== Vitis vinifera VITISV_041925 (Dienelactone hydrolase domain-containing protein) ==

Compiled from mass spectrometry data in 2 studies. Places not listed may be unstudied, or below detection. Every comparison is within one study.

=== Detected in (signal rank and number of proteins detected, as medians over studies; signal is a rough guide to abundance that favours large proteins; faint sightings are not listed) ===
leaf petiole [no. 120 of 3900 (1 study)]
berry skin [no. 66 of 1000 (1 study)]
leaf petiole (Vitis vinifera with Grapevine red blotch virus) [no. 130 of 4000 (1 study)]
berry skin (Vitis vinifera with Vitis berlandieri with Vitis riparia) [no. 84 of 1000 (1 study)]
berry skin (Vitis vinifera with Vitis labrusca) [no. 94 of 820 (1 study)]
leaf (Vitis vinifera with Grapevine red blotch virus) [no. 290 of 3000 (1 study)]
leaf [no. 290 of 2900 (1 study)]
young leaf [no. 530 of 2400 (1 study)]
young leaf (Vitis vinifera with Grapevine red blotch virus) [no. 560 of 2400 (1 study)]